## Malate dehydrogenase (APZ42_031944) in Daphnia magna

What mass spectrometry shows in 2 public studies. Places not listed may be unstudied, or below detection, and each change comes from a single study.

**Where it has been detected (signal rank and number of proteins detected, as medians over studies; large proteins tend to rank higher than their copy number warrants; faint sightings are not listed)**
  whole body  no. 100 of 4400 (1 study)
  gut  no. 130 of 5000 (1 study)
  whole organism  no. 220 of 2300 (1 study)